Energy and central carbon metabolites in mock-infected mouse peritoneal macrophages

Primary peritoneal macrophages from mice were mock-infected and extracted with cold methanol/acetonitrile. A targeted panel of glycolytic, TCA-cycle, nucleotide and cofactor metabolites was quantified by HILIC LC-MS/MS on a triple quadrupole in negative ion mode. These cells are the uninfected baseline for a study of how Salmonella infection shifts macrophage glucose metabolism and the NAD+/NADH balance.

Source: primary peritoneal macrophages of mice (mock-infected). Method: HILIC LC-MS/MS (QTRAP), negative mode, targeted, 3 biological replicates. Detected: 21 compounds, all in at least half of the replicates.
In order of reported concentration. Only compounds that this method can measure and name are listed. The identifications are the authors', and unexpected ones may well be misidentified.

Lactic acid
Glucose 6-phosphate
Malic acid
Fructose 6-phosphate
Dihydroxyacetone phosphate
Citric acid
Succinic acid
Fructose 1,6-bisphosphate
Isocitric acid
Fumaric acid
GMP
Phosphoenolpyruvic acid
3-Phosphoglyceric acid
GDP
AMP
ADP
cis-Aconitic acid
Thiamine pyrophosphate
FMN
cAMP
NAD+

Lactate ranks highest, followed by glucose 6-phosphate and malate, which fits the glycolytic metabolism typical of macrophages.